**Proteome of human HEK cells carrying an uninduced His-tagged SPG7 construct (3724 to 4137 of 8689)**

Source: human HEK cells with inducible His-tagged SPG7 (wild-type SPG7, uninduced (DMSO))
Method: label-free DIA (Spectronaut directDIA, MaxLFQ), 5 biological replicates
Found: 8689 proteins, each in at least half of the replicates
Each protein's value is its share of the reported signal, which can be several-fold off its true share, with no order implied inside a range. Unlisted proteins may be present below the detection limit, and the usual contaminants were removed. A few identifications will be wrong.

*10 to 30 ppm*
ABCF3 – ATP-binding cassette sub-family F member 3
ABL2 – Tyrosine-protein kinase ABL2
ABT1 – Activator of basal transcription 1
ACAP2 – Arf-GAP with coiled-coil, ANK repeat and PH domain-containing protein 2
ACD – Adrenocortical dysplasia protein homolog
ACP6 – Lysophosphatidic acid phosphatase type 6
AFG2B – ATPase family gene 2 protein homolog B
AGFG2 – Arf-GAP domain and FG repeat-containing protein 2
AGPAT5 – 1-acyl-sn-glycerol-3-phosphate acyltransferase epsilon
AGRN – Agrin
AK6 – Adenylate kinase isoenzyme 6
AKAP13 – A-kinase anchor protein 13
AKT1 – RAC-alpha serine/threonine-protein kinase
AKT1S1 – Proline-rich AKT1 substrate 1
ALG10 – Dol-P-Glc:Glc(2)Man(9)GlcNAc(2)-PP-Dol alpha-1,2-glucosyltransferase
ALG2 – Alpha-1,3/1,6-mannosyltransferase ALG2
ALG3 – Dol-P-Man:Man(5)GlcNAc(2)-PP-Dol alpha-1,3-mannosyltransferase
ALKBH5 – RNA demethylase ALKBH5
AMFR – E3 ubiquitin-protein ligase AMFR
AMPD2 – AMP deaminase 2
ANAPC10 – Anaphase-promoting complex subunit 10
ANKRD28 – Serine/threonine-protein phosphatase 6 regulatory ankyrin repeat subunit A
APLP2 – Amyloid beta precursor like protein 2
ARB2A – Cotranscriptional regulator ARB2A
ARFGAP3 – ADP-ribosylation factor GTPase-activating protein 3
ARFGEF2 – Brefeldin A-inhibited guanine nucleotide-exchange protein 2
ARFIP2 – Arfaptin-2
ARHGEF10 – Rho guanine nucleotide exchange factor 10
ARID1B – AT-rich interactive domain-containing protein 1B
ARID3B – AT-rich interactive domain-containing protein 3B
ARPIN – Arpin
ARRB2 – Beta-arrestin-2
ARSA – Arylsulfatase A
ATG101 – Autophagy-related protein 101
ATG5 – Autophagy protein 5
ATM – Serine-protein kinase ATM
ATP6V1D – V-type proton ATPase subunit D
ATP6V1F – V-type proton ATPase subunit F
ATPAF2 – ATP synthase mitochondrial F1 complex assembly factor 2
ATR – Serine/threonine-protein kinase ATR
ATXN3 – Ataxin-3
BABAM1 – BRISC and BRCA1-A complex member 1
BAG5 – BAG family molecular chaperone regulator 5
BANP – Protein BANP
BARGIN – Bargin
BCORL1 – BCL-6 corepressor-like protein 1
BECN1 – Beclin-1
BPGM – Bisphosphoglycerate mutase
BRCC3 – Lys-63-specific deubiquitinase BRCC36
BRIP1 – Fanconi anemia group J protein
BTF3 – Transcription factor BTF3
C15orf39 – Uncharacterized protein C15orf39
C19orf47 – Uncharacterized protein C19orf47
CADPS2 – Calcium-dependent secretion activator 2
CALCOCO1 – Calcium-binding and coiled-coil domain-containing protein 1
CAMK2G – Calcium/calmodulin-dependent protein kinase type II subunit gamma
CAMK4 – Calcium/calmodulin-dependent protein kinase type IV
CAMKK2 – Calcium/calmodulin-dependent protein kinase kinase 2
CAMSAP2 – Calmodulin-regulated spectrin-associated protein 2
CARMIL1 – F-actin-uncapping protein LRRC16A
CASP3 – Caspase-3
CAV1 – Caveolin-1
CBLL1 – E3 ubiquitin-protein ligase Hakai
CCDC88A – Girdin
CDC42BPB – Serine/threonine-protein kinase MRCK beta
CDC6 – Cell division control protein 6 homolog
CDK16 – Cyclin-dependent kinase 16
CDK5RAP2 – CDK5 regulatory subunit-associated protein 2
CENPB – Major centromere autoantigen B
CENPC – Centromere protein C
CENPE – Centromere-associated protein E
CENPS – Centromere protein S
CENPU – Centromere protein U
CEP290 – Centrosomal protein of 290 kDa
CEP41 – Centrosomal protein of 41 kDa
CEP76 – Centrosomal protein of 76 kDa
CEP85 – Centrosomal protein of 85 kDa
CES3 – Carboxylesterase 3
CHML – Rab proteins geranylgeranyltransferase component A 2
CISD2 – CDGSH iron-sulfur domain-containing protein 2
CLPP – ATP-dependent Clp protease proteolytic subunit, mitochondrial
CNNM4 – Metal transporter CNNM4
CNOT7 – CCR4-NOT transcription complex subunit 7
COG7 – Conserved oligomeric Golgi complex subunit 7
COMMD10 – COMM domain-containing protein 10
COX6B1 – Cytochrome c oxidase subunit 6B1
CPT1A – Carnitine O-palmitoyltransferase 1, liver isoform
CRTC2 – CREB-regulated transcription coactivator 2
CST3 – Cystatin-C
CTDP1 – RNA polymerase II subunit A C-terminal domain phosphatase
CTSZ – Cathepsin Z
CXorf38 – Uncharacterized protein CXorf38
CYRIB – CYFIP-related Rac1 interactor B
DCAF6 – DDB1- and CUL4-associated factor 6
DERL2 – Derlin-2
DHX34 – Probable ATP-dependent RNA helicase DHX34
DNAAF5 – Dynein axonemal assembly factor 5
DNAJC3 – DnaJ homolog subfamily C member 3
DOCK4 – Dedicator of cytokinesis protein 4
DOHH – Deoxyhypusine hydroxylase
DPCD – Protein DPCD
DPP8 – Dipeptidyl peptidase 8
DSN1 – Kinetochore-associated protein DSN1 homolog
DYRK1A – Dual specificity tyrosine-phosphorylation-regulated kinase 1A
E2F4 – Transcription factor E2F4
EEF2K – Eukaryotic elongation factor 2 kinase
EFHC1 – EF-hand domain-containing protein 1
ELP5 – Elongator complex protein 5
ELP6 – Elongator complex protein 6
ENOSF1 – Mitochondrial enolase superfamily member 1
EOMES – Eomesodermin homolog
ERBIN – Erbin
ERCC6 – DNA excision repair protein ERCC-6
ESCO2 – N-acetyltransferase ESCO2
ESPL1 – Separin
ETHE1 – Persulfide dioxygenase ETHE1, mitochondrial
EXOSC8 – Exosome complex component RRP43
EYA4 – Protein phosphatase EYA4
FAM107B – Protein FAM107B
FAM204A – Protein FAM204A
FAM83D – Protein FAM83D
FAM91A1 – Protein FAM91A1
FANCD2 – Fanconi anemia group D2 protein
FASTKD5 – FAST kinase domain-containing protein 5, mitochondrial
FBXW11 – F-box/WD repeat-containing protein 11
FIBP – Acidic fibroblast growth factor intracellular-binding protein
FIRRM – FIGNL1-interacting regulator of recombination and mitosis
FLAD1 – FAD synthase
FLYWCH1 – FLYWCH-type zinc finger-containing protein 1
FMNL2 – Formin-like protein 2
FNBP1L – Formin-binding protein 1-like
FNDC3A – Fibronectin type-III domain-containing protein 3A
FOXP4 – Forkhead box protein P4
FRYL – Protein furry homolog-like
FSD1 – Fibronectin type III and SPRY domain-containing protein 1
GCFC2 – Intron Large complex component GCFC2
GDPD1 – Lysophospholipase D GDPD1
GFM2 – Ribosome-releasing factor 2, mitochondrial
GMEB2 – Glucocorticoid modulatory element-binding protein 2
GNAI3 – Guanine nucleotide-binding protein G(i) subunit alpha-3
GNB1L – Guanine nucleotide-binding protein subunit beta-like protein 1
GOLGA7 – Golgin subfamily A member 7
GORASP2 – Golgi reassembly-stacking protein 2
GSK3B – Glycogen synthase kinase-3 beta
GSN – Gelsolin
GTF3C2 – General transcription factor 3C polypeptide 2
GUCY1B1 – Guanylate cyclase soluble subunit beta-1
GUF1 – Translation factor GUF1, mitochondrial
H6PD – GDH/6PGL endoplasmic bifunctional protein
HEATR5A – HEAT repeat-containing protein 5A
HELB – DNA helicase B
HERC4 – Probable E3 ubiquitin-protein ligase HERC4
HGH1 – Protein HGH1 homolog
HIP1 – Huntingtin-interacting protein 1
HMGN2 – Non-histone chromosomal protein HMG-17
HOXB9 – Homeobox protein Hox-B9
ICE2 – Little elongation complex subunit 2
IGSF8 – Immunoglobulin superfamily member 8
ILK – Scaffold protein ILK
INPP5B – Type II inositol 1,4,5-trisphosphate 5-phosphatase
INTS2 – Integrator complex subunit 2
INTS4 – Integrator complex subunit 4
ITGA4 – Integrin alpha-4
ITPR2 – Inositol 1,4,5-trisphosphate-gated calcium channel ITPR2
JMJD4 – 2-oxoglutarate and iron-dependent oxygenase JMJD4
JMY – Junction-mediating and -regulatory protein
KCTD3 – BTB/POZ domain-containing protein KCTD3
KCTD5 – BTB/POZ domain-containing protein KCTD5
KDM1B – Lysine-specific histone demethylase 2
KDM5A – Lysine-specific demethylase 5A
KLHL22 – Kelch-like protein 22
L3HYPDH – Trans-3-hydroxy-L-proline dehydratase
L3MBTL3 – Lethal(3)malignant brain tumor-like protein 3
LACTB – Serine beta-lactamase-like protein LACTB, mitochondrial
LAMTOR3 – Ragulator complex protein LAMTOR3
LATS1 – Serine/threonine-protein kinase LATS1
LIMD1 – LIM domain-containing protein 1
LLGL2 – LLGL scribble cell polarity complex component 2
LMO7 – LIM domain only protein 7
LONRF2 – LON peptidase N-terminal domain and RING finger protein 2
LPCAT2 – Lysophosphatidylcholine acyltransferase 2
LRCH1 – Leucine-rich repeat and calponin homology domain-containing protein 1
LRPAP1 – Alpha-2-macroglobulin receptor-associated protein
LYAR – Cell growth-regulating nucleolar protein
LYRM4 – LYR motif-containing protein 4
MAN1A1 – Mannosyl-oligosaccharide 1,2-alpha-mannosidase IA
MAPK12 – Mitogen-activated protein kinase 12
MAPK13 – Mitogen-activated protein kinase 13
MAX – Protein max
MCM10 – Protein MCM10 homolog
MDP1 – Magnesium-dependent phosphatase 1
MED27 – Mediator of RNA polymerase II transcription subunit 27
MEGF8 – Multiple epidermal growth factor-like domains protein 8
METTL14 – N(6)-adenosine-methyltransferase non-catalytic subunit METTL14
MGME1 – Mitochondrial genome maintenance exonuclease 1
MID1 – E3 ubiquitin-protein ligase Midline-1
MIS12 – Protein MIS12 homolog
MKLN1 – Muskelin
MLKL – Mixed lineage kinase domain-like protein
MNAT1 – CDK-activating kinase assembly factor MAT1
MOB2 – MOB kinase activator 2
MRPL17 – Large ribosomal subunit protein bL17m
MRPL19 – Large ribosomal subunit protein bL19m
MRPS10 – Small ribosomal subunit protein uS10m
MRPS35 – Small ribosomal subunit protein mS35
MSTO1 – Protein misato homolog 1
MTF2 – Metal-response element-binding transcription factor 2
MTM1 – Myotubularin
MTMR9 – Myotubularin-related protein 9
MTSS2 – Protein MTSS 2
MYO9B – Unconventional myosin-IXb
N4BP1 – NEDD4-binding protein 1
NAA20 – N-alpha-acetyltransferase 20
NAGA – Alpha-N-acetylgalactosaminidase
NCEH1 – Neutral cholesterol ester hydrolase 1
NCOA7 – Nuclear receptor coactivator 7
NDUFAF1 – Complex I intermediate-associated protein 30, mitochondrial
NDUFAF7 – Protein arginine methyltransferase NDUFAF7, mitochondrial
NDUFB9 – NADH dehydrogenase [ubiquinone] 1 beta subcomplex subunit 9
NDUFC2 – NADH dehydrogenase [ubiquinone] 1 subunit C2
NEDD1 – Protein NEDD1
NEO1 – Neogenin
NFAT5 – Nuclear factor of activated T-cells 5
NFU1 – NFU1 iron-sulfur cluster scaffold homolog, mitochondrial
NFYC – Nuclear transcription factor Y subunit gamma
NID1 – Nidogen-1
NMD3 – 60S ribosomal export protein NMD3
NRDE2 – Nuclear exosome regulator NRDE2
NT5DC3 – 5'-nucleotidase domain-containing protein 3
NUFIP1 – FMR1-interacting protein NUFIP1
NUP58 – Nucleoporin p58/p45
NXN – Nucleoredoxin
OSBPL10 – Oxysterol-binding protein-related protein 10
OSBPL2 – Oxysterol-binding protein-related protein 2
OSBPL6 – Oxysterol-binding protein-related protein 6
PACS1 – Phosphofurin acidic cluster sorting protein 1
PAK1IP1 – p21-activated protein kinase-interacting protein 1
PAXIP1 – PAX-interacting protein 1
PCCA – Propionyl-CoA carboxylase alpha chain, mitochondrial
PCF11 – Pre-mRNA cleavage complex 2 protein Pcf11
PCYOX1L – Prenylcysteine oxidase 1-like
PEX1 – Peroxisomal ATPase PEX1
PEX11B – Peroxisomal membrane protein 11B
PEX6 – Peroxisomal ATPase PEX6
PGM2L1 – Glucose 1,6-bisphosphate synthase
PHF14 – PHD finger protein 14
PHF6 – PHD finger protein 6
PHKA2 – Phosphorylase b kinase regulatory subunit alpha, liver isoform
PHKB – Phosphorylase b kinase regulatory subunit beta
PIAS2 – E3 SUMO-protein ligase PIAS2
PIBF1 – Progesterone-induced-blocking factor 1
PIGN – GPI ethanolamine phosphate transferase 1
PIH1D1 – PIH1 domain-containing protein 1
PKP4 – Plakophilin-4
PLD6 – Mitochondrial cardiolipin hydrolase
PLEKHM2 – Pleckstrin homology domain-containing family M member 2
PMM1 – Phosphomannomutase 1
PMS1 – PMS1 protein homolog 1
POLE2 – DNA polymerase epsilon subunit 2
POLG – DNA polymerase subunit gamma-1
POLR1F – DNA-directed RNA polymerase I subunit RPA43
PON2 – Serum paraoxonase/arylesterase 2
PPIG – Peptidyl-prolyl cis-trans isomerase G
PPM1L – Protein phosphatase 1L
PPP1R9A – Neurabin-1
PPP4R1 – Serine/threonine-protein phosphatase 4 regulatory subunit 1
PQBP1 – Polyglutamine-binding protein 1
PRDM16 – Histone-lysine N-methyltransferase PRDM16
PRMT3 – Protein arginine N-methyltransferase 3
PRPF39 – Pre-mRNA-processing factor 39
PRPSAP1 – Phosphoribosyl pyrophosphate synthase-associated protein 1
PTAR1 – Protein prenyltransferase alpha subunit repeat-containing protein 1
PTGES2 – Prostaglandin E synthase 2
QRICH1 – Transcriptional regulator QRICH1
RAB23 – Ras-related protein Rab-23
RAB2B – Ras-related protein Rab-2B
RACGAP1 – Rac GTPase-activating protein 1
RALGAPA1 – Ral GTPase-activating protein subunit alpha-1
RALGAPB – Ral GTPase-activating protein subunit beta
RAPH1 – Ras-associated and pleckstrin homology domains-containing protein 1
RASAL2 – Ras GTPase-activating protein nGAP
RBM15B – Putative RNA-binding protein 15B
RBM3 – RNA-binding protein 3
RBM6 – RNA-binding protein 6
RBP1 – Retinol-binding protein 1
REEP3 – Receptor expression-enhancing protein 3
REEP4 – Receptor expression-enhancing protein 4
RFX1 – MHC class II regulatory factor RFX1
RING1 – E3 ubiquitin-protein ligase RING1
RINT1 – RAD50-interacting protein 1
RIPK2 – Receptor-interacting serine/threonine-protein kinase 2
RNF114 – E3 ubiquitin-protein ligase RNF114
RNF123 – E3 ubiquitin-protein ligase RNF123
RNPC3 – RNA-binding region-containing protein 3
RPF1 – Ribosome production factor 1
RPL8 – Large ribosomal subunit protein uL2
RPS6KA1 – Ribosomal protein S6 kinase alpha-1
RPS7 – Small ribosomal subunit protein eS7
RRN3 – RNA polymerase I-specific transcription initiation factor RRN3
RSBN1L – Lysine-specific demethylase RSBN1L
RSPRY1 – RING finger and SPRY domain-containing protein 1
RTN1 – Reticulon-1
RUFY2 – RUN and FYVE domain-containing protein 2
RUFY3 – Protein RUFY3
RWDD4 – RWD domain-containing protein 4
SAP130 – Histone deacetylase complex subunit SAP130
SCARB1 – Scavenger receptor class B member 1
SCLY – Selenocysteine lyase
SCRN2 – Secernin-2
SEC61A2 – Protein transport protein Sec61 subunit alpha isoform 2
SEC62 – Translocation protein SEC62
SELENON – Selenoprotein N
SELENOO – Protein adenylyltransferase SelO, mitochondrial
SENP1 – Sentrin-specific protease 1
SETDB2 – Histone-lysine N-methyltransferase SETDB2
SEZ6L2 – Seizure 6-like protein 2
SF3B5 – Splicing factor 3B subunit 5
SGF29 – SAGA-associated factor 29
SH3BP4 – SH3 domain-binding protein 4
SH3KBP1 – SH3 domain-containing kinase-binding protein 1
SHC1 – SHC-transforming protein 1
SIK3 – Serine/threonine-protein kinase SIK3
SIN3B – Paired amphipathic helix protein Sin3b
SKP2 – S-phase kinase-associated protein 2
SLC25A17 – Peroxisomal membrane protein PMP34
SLC25A33 – Solute carrier family 25 member 33
SLC30A6 – Zinc transporter 6
SLC30A7 – Zinc transporter 7
SLC37A4 – Glucose-6-phosphate exchanger SLC37A4
SLC39A6 – Zinc transporter ZIP6
SMARCAD1 – SWI/SNF-related matrix-associated actin-dependent regulator of chromatin subfamily A containing DEAD/H box 1
SNAPC4 – snRNA-activating protein complex subunit 4
SNAPIN – SNARE-associated protein Snapin
SOWAHC – Ankyrin repeat domain-containing protein SOWAHC
SPAG5 – Sperm-associated antigen 5
SPC25 – Kinetochore protein Spc25
SPIN1 – Spindlin-1
SPR – Sepiapterin reductase
SRSF2 – Serine/arginine-rich splicing factor 2
STAG1 – Cohesin subunit SA-1
STBD1 – Starch-binding domain-containing protein 1
STK3 – Serine/threonine-protein kinase 3
STK38L – Serine/threonine-protein kinase 38-like
STOM – Stomatin
STRIP1 – Striatin-interacting protein 1
SUCLA2 – Succinate--CoA ligase [ADP-forming] subunit beta, mitochondrial
SYF2 – Pre-mRNA-splicing factor SYF2
TAB2 – TGF-beta-activated kinase 1 and MAP3K7-binding protein 2
TAF12 – Transcription initiation factor TFIID subunit 12
TAF3 – Transcription initiation factor TFIID subunit 3
TARS3 – Threonine--tRNA ligase 2, cytoplasmic
TBC1D2B – TBC1 domain family member 2B
TDP1 – Tyrosyl-DNA phosphodiesterase 1
TDP2 – Tyrosyl-DNA phosphodiesterase 2
TDRD3 – Tudor domain-containing protein 3
TDRP – Testis development-related protein
TEDC1 – Tubulin epsilon and delta complex protein 1
TENM3 – Teneurin-3
THBS1 – Thrombospondin-1
THG1L – Probable tRNA(His) guanylyltransferase
TLCD4 – TLC domain-containing protein 4
TLE1 – Transducin-like enhancer protein 1
TMED2 – Transmembrane emp24 domain-containing protein 2
TMEM38B – Trimeric intracellular cation channel type B
TMT1A – Thiol S-methyltransferase TMT1A
TNIP1 – TNFAIP3-interacting protein 1
TOM1 – Target of Myb1 membrane trafficking protein
TOM1L2 – TOM1-like protein 2
TOPBP1 – DNA topoisomerase 2-binding protein 1
TP53RK – EKC/KEOPS complex subunit TP53RK
TRABD – TraB domain-containing protein
TRAPPC9 – Trafficking protein particle complex subunit 9
TRIP10 – Cdc42-interacting protein 4
TRIP11 – Thyroid receptor-interacting protein 11
TRMT5 – tRNA (guanine(37)-N(1))-methyltransferase
TSC22D4 – TSC22 domain family protein 4
TTC28 – Tetratricopeptide repeat protein 28
TTC33 – Tetratricopeptide repeat protein 33
TTC39C – Tetratricopeptide repeat protein 39C
TUBGCP6 – Gamma-tubulin complex component 6
TUFT1 – Tuftelin
TUT4 – Terminal uridylyltransferase 4
TXNDC12 – Thioredoxin domain-containing protein 12
UBAC2 – Ubiquitin-associated domain-containing protein 2
UBE2Z – Ubiquitin-conjugating enzyme E2 Z
UBN1 – Ubinuclein-1
UGGT2 – UDP-glucose:glycoprotein glucosyltransferase 2
ULBP2 – UL16-binding protein 2
URGCP – Up-regulator of cell proliferation
USF1 – Upstream stimulatory factor 1
USP32 – Ubiquitin carboxyl-terminal hydrolase 32
UTP6 – U3 small nucleolar RNA-associated protein 6 homolog
VAC14 – Protein VAC14 homolog
VEZT – Vezatin
VPS11 – Vacuolar protein sorting-associated protein 11 homolog
VPS33B – Vacuolar protein sorting-associated protein 33B
VPS50 – Syndetin
VPS53 – Vacuolar protein sorting-associated protein 53 homolog
VRK3 – Serine/threonine-protein kinase VRK3
WDR45 – WD repeat domain phosphoinositide-interacting protein 4
WDR7 – WD repeat-containing protein 7
WIPF2 – WAS/WASL-interacting protein family member 2
WLS – Protein wntless homolog
WRAP53 – Telomerase Cajal body protein 1
YJU2 – Splicing factor YJU2
ZBED1 – E3 SUMO-protein ligase ZBED1
ZBTB11 – Zinc finger and BTB domain-containing protein 11
ZDHHC20 – Palmitoyltransferase ZDHHC20
ZEB1 – Zinc finger E-box-binding homeobox 1
ZGPAT – Zinc finger CCCH-type with G patch domain-containing protein
ZHX2 – Zinc fingers and homeoboxes protein 2
ZNF318 – Zinc finger protein 318
ZSWIM8 – Zinc finger SWIM domain-containing protein 8
ZWILCH – Protein zwilch homolog